# Hippocampal proteome of adult male mice 4 h after pilocarpine-induced status epilepticus versus mock treatment

Adult male C57BL/6N mice were given pilocarpine, a muscarinic acetylcholine receptor agonist that triggers prolonged seizures (status epilepticus), after pretreatment with scopolamine methyl nitrate to limit peripheral effects. Seizures were stopped 40 min after onset with the benzodiazepine diazepam. Control mice were treated identically but received saline instead of pilocarpine, so both groups had diazepam. The hippocampus was collected 4 h later and proteins were measured with isobaric tandem mass tags.

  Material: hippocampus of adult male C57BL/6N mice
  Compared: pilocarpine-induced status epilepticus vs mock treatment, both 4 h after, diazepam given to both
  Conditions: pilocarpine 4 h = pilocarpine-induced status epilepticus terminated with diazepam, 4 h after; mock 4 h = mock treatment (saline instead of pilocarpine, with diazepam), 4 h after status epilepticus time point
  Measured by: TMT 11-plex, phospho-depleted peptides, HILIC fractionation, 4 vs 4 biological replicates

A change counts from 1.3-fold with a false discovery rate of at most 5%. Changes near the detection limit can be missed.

Of 5768 proteins tested, 4 were higher and 6 lower in “pilocarpine 4 h” than in “mock 4 h”.

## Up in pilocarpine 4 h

| gene | protein name | fold change | q |
| --- | --- | --- | --- |
| Jun | Transcription factor Jun | 2.3× | 4e-06 |
| Pcdh8 | Protocadherin-8 | 2.2× | 0.002 |
| Nup85 | Nuclear pore complex protein Nup85 | 1.5× | 0.02 |
| Nptx2 | Neuronal pentraxin-2 | 1.3× | 0.002 |

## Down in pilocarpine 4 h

| symbol | name | fold change | q |
| --- | --- | --- | --- |
| Map3k13 | Mitogen-activated protein kinase kinase kinase 13 | 1.7× | 0.02 |
| Dsp | Desmoplakin | 1.6× | 0.003 |
| Dgkd | Diacylglycerol kinase delta | 1.4× | 0.01 |
| Hivep2 | Transcription factor HIVEP2 | 1.4× | 0.02 |
| Camta2 | Calmodulin-binding transcription activator 2 | 1.3× | 0.004 |
| Pdcd4 | Programmed cell death protein 4 | 1.3× | 0.002 |

The transcription factor Jun and the activity-induced synaptic protein neuronal pentraxin-2 (Nptx2) are among the few proteins that rise, consistent with early activity-dependent gene induction. Few proteins pass the significance threshold at this early time, and their changes are modest.